## Oreochromis niloticus Histone H4 (P62796)

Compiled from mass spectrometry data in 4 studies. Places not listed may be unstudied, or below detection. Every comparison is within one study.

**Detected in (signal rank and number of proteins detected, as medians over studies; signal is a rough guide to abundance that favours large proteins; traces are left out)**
  gill cyst (Oreochromis niloticus with Oreochromis aureus with Myxobolus bejeranoi); #4 of 2300 (1 study)
  gill (Oreochromis niloticus with Oreochromis aureus with Myxobolus bejeranoi); #4 of 2200 (1 study)
  sperm; #5 of 2700 (1 study)
  gill (Oreochromis niloticus with Oreochromis aureus); #5 of 2200 (1 study)
  kidney; #220 of 1100 (1 study)

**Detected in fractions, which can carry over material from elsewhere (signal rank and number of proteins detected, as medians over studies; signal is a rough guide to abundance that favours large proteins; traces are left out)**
  scales, hot-water extracted gelatin; #22 of 300 (1 study)